== Tc00.1047053506777.80 serine--tRNA ligase in Trypanosoma cruzi ==

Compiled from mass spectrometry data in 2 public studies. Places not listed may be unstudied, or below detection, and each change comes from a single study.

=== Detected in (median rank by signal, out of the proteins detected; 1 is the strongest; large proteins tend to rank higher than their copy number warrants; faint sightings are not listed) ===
- amastigotes: no. 210 of 4700 (1 study)
- cultured cells: no. 160 of 1900 (1 study)
- trypomastigotes: no. 310 of 3400 (1 study)
- epimastigotes: no. 640 of 7500 (1 study)
- cultured cells: no. 450 of 1900 (1 study)

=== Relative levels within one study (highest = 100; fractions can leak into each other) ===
- amastigotes 100, trypomastigotes 77, epimastigotes 37

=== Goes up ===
- amastigote vs epimastigote stage — Trypanosoma cruzi CL Brener parasites — 2.6× (n=8)